Title: yvcJ (Nucleotide-binding protein YvcJ) in Bacillus subtilis [O06973]

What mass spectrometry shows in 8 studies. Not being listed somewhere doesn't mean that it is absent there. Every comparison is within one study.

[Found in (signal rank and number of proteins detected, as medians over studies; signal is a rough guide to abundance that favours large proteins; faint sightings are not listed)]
- pellicle biofilm | no. 720 of 2500 (1 study)
- cultured cells | no. 680 of 1700 (6 studies, 460 to 940)
- spores | no. 920 of 1300 (1 study)

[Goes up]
- 3% ethanol (60 min) vs untreated, in Bacillus subtilis PY79 wild-type cells: 1.9× (n=3)
- 3% ethanol (60 min) vs untreated, in stressosome deletion strain, in Bacillus subtilis PY79 cells with clean deletion of rsbRA-rsbS and all other stressosome components: 1.9× (n=3)
- 3% ethanol (60 min) vs untreated, in rsbRA/rsbS stop-codon strain, in Bacillus subtilis PY79 cells with stop codons in rsbRA and rsbS and deletion of other stressosome components: 1.7× (n=3)
- 60 min at 54 °C vs before heat shock, wild type, in Bacillus subtilis cultures grown in LB medium at 37 °C: 2× (n=3)
- 30 min at 54 °C vs before heat shock, ymcA deletion, in Bacillus subtilis cultures grown in LB medium at 37 °C: 1.8× (n=3)
- 60 min at 54 °C vs before heat shock, ymcA deletion, in Bacillus subtilis cultures grown in LB medium at 37 °C: 1.8× (n=3)
- 20 h vs 8 h of biofilm growth, in pellicle biofilm of Bacillus subtilis NCIB 3610: 1.8× (n=3)
- 32 h vs 8 h of biofilm growth, in pellicle biofilm of Bacillus subtilis NCIB 3610: 2.1× (n=3)